PPA2 – inorganic diphosphatase in Felis catus [A0ABI7ZF46]

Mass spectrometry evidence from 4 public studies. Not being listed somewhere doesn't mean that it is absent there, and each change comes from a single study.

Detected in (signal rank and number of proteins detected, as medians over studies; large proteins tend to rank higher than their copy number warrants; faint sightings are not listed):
  renal medulla | no. 520 of 2400 (1 study)
  renal cortex | no. 590 of 2600 (1 study)
  brain | no. 660 of 1300 (1 study)
  skeletal muscle | no. 1300 of 2100 (1 study)
  oocytes | no. 1900 of 3200 (1 study)